Title: Polar metabolites in rat plasma before oxycodone exposure (positive-mode LC-MS, early eluting) (rows 1–106 of 213)

Blood plasma was collected from genetically diverse heterogeneous stock rats of both sexes while they were anesthetized for intravenous catheter surgery, before they went on to learn to self-administer the opioid oxycodone. This panel covers the polar, early-eluting compounds seen by reverse-phase chromatography with positive electrospray. It includes amino acids, small amines, nucleosides and short-chain acylcarnitines.

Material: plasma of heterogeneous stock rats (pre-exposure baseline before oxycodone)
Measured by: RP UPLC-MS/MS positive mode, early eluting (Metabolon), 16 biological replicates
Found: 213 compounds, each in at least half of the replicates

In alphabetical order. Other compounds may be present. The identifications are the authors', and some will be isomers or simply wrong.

Compound,Detected in
1-Methyl-4-imidazoleacetic acid,16/16
1-Methyl-5-imidazoleacetic acid,16/16
1-Methyl-5-imidazolelactic acid,15/16
1-Methyladenosine,16/16
1-Methylhypoxanthine,16/16
1-Methylinosine,16/16
1-Methylnicotinamide,16/16
1-Pyrroline-5-carboxylic acid,11/16
1-Ribosylimidazoleacetic acid (tentative),16/16
2-Aminobutyric acid,16/16
2-Aminoheptanoic acid,15/16
2-Hydroxyquinoline,16/16
2-Methylbutyrylglycine,16/16
2-Methylserine,16/16
2-Oxindole-3-acetic acid,15/16
2-Oxo-1-pyrrolidinepropionic acid,16/16
2-Oxoarginine (tentative),16/16
2-Piperidinone,15/16
2-Pyrrolidinone,16/16
3-Amino-2-piperidone,16/16
3-Hydroxyisovalerylcarnitine,16/16
3-Methoxytyrosine,16/16
3-Methylcrotonylglycine,9/16
3-Methylcytidine,10/16
3-Phosphoglyceric acid,15/16
3-Ureidopropionic acid,16/16
4-Acetamidobutanoic acid,16/16
4-Guanidinobutanoic acid,16/16
4-Hydroxybutyric acid,15/16
4-Hydroxyglutamic acid,16/16
5'-Methylthioadenosine,16/16
5-Aminovaleric acid betaine,16/16
5-Hydroxylysine,16/16
5-Methylcytidine,16/16
5-Methyldeoxycytidine,16/16
6-Acetylglucose,13/16
7-Methylguanine,16/16
Acetoacetic acid,16/16
Adenine,14/16
Adenosine,16/16
ADMA or SDMA,16/16
Alanine,16/16
AMP,16/16
Anserine,16/16
Anthranilic acid,16/16
Arginine,16/16
Argininic acid (tentative),15/16
Argininosuccinic acid,15/16
Asparagine,16/16
Aspartic acid,16/16
beta-Alanine,16/16
beta-Guanidinopropionic acid,15/16
Betaine,16/16
Betonicine,16/16
Biotin,15/16
CAR 2:0,16/16
CAR 3:0,16/16
CAR 3:0;DC,15/16
CAR 4:0,16/16
CAR 4:0;OH,16/16
CAR 5:0,15/16
CAR 6:0,16/16
CAR 6:0;OH,15/16
Carboxyethyl-GABA,16/16
Carnitine,16/16
Carnosine,16/16
Choline,16/16
cis-4-Hydroxyproline,8/16
Citrulline,16/16
Creatine,16/16
Creatinine,16/16
Cyclo(leucyl-prolyl),9/16
Cystathionine,16/16
Cysteine,16/16
Cysteine-glutathione disulfide,16/16
Cysteinesulfinic acid,11/16
Cysteinylglycine disulfide (tentative),16/16
Cystine,16/16
Cytidine,16/16
Cytosine,16/16
Deoxycarnitine,16/16
Deoxycytidine,16/16
Dimethyl sulfone,16/16
Dimethylglycine,16/16
Ectoine,13/16
Ergothioneine,16/16
Formiminoglutamic acid,16/16
Fructosyllysine,16/16
Galactosylhydroxylysine,16/16
gamma-Carboxyglutamic acid,16/16
gamma-Glutamyl-epsilon-lysine,8/16
gamma-Glutamylalanine,12/16
gamma-Glutamylcitrulline (tentative),15/16
gamma-Glutamylglutamic acid,16/16
gamma-Glutamylglutamine,16/16
gamma-Glutamylglycine,16/16
gamma-Glutamylhistidine,16/16
gamma-Glutamylisoleucine (tentative),16/16
gamma-Glutamylleucine,16/16
gamma-Glutamyllysine,16/16
gamma-Glutamylmethionine,15/16
gamma-Glutamylthreonine,16/16
gamma-Glutamyltryptophan,16/16
gamma-Glutamylvaline,16/16
Glutamic acid,16/16
Glutamine,16/16

The list is dominated by amino acids and their modified forms: methylated, acetylated and gamma-glutamyl derivatives, along with short-chain acylcarnitines and urea-cycle intermediates such as citrulline, ornithine and argininosuccinic acid.